TATDN1 (Deoxyribonuclease TATDN1), Sus scrofa [ENSSSCP00000024714]

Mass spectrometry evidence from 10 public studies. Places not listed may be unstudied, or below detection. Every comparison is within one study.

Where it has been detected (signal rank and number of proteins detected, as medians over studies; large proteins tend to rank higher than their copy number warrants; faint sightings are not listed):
* skeletal muscle  rank 1400 of 3000 (1 study)
* pancreas  rank 2000 of 6500 (2 studies, 1600 to 2500)
* fermented sausage (Sus scrofa with Lactococcus lactis)  rank 1100 of 1900 (1 study)
* liver  rank 2200 of 5600 (1 study)
* right ventricle  rank 2100 of 5000 (1 study)
* left ventricle  rank 2100 of 5000 (1 study)
* left atrium  rank 2400 of 5200 (1 study)
* right atrium  rank 2500 of 5200 (1 study)
* lung  rank 3000 of 6100 (1 study)
* granulosa cells  rank 2800 of 4300 (1 study)
* pancreatic ductal organoids  rank 3900 of 8300 (1 study)
* pituitary gland  rank 3600 of 6400 (1 study)